I79_020488, Profilin, Cricetulus griseus [G3IA72]

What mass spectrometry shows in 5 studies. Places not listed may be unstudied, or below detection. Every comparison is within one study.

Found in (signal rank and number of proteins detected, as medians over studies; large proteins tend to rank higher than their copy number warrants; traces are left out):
  CHO-K1 cells  no. 1500 of 4400 (3 studies, 660 to 1800)
  CHO-K1GS cells  no. 2400 of 4700 (1 study)

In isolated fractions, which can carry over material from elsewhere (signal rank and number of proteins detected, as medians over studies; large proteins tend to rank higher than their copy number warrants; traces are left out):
  CHO cells, culture medium  no. 340 of 1400 (1 study)
  CHO cells, subcellular fractions pooled  no. 1100 of 4600 (1 study)